## PA3185 (Putative glucose-6-phosphate 1-epimerase) in Pseudomonas aeruginosa

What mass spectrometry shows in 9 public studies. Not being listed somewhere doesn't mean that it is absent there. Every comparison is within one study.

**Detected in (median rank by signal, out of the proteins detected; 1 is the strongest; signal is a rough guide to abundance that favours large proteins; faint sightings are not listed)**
cultured cells (Pseudomonas aeruginosa with Pseudomonas phage WCHPA-P1)	#1400 of 3400 (1 study)
cultured cells (Pseudomonas aeruginosa with Pseudomonas phage phiKZ)	#1800 of 3000 (2 studies, 1600 to 2100)
cultured cells	#2000 of 3300 (7 studies, 830 to 2700)